== Drosophila melanogaster Chromodomain-helicase-DNA-binding protein 3 (Chd3) ==

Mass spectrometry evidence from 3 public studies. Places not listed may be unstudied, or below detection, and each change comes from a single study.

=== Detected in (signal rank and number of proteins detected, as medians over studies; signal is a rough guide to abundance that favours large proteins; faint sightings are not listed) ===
- S2R+ cells: no. 2800 of 4200 (1 study)

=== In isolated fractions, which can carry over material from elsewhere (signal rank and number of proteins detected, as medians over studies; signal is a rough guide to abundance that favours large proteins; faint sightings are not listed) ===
- Kc167 cells, nucleus: no. 800 of 3600 (1 study)
- embryo, nucleus: no. 870 of 3600 (1 study)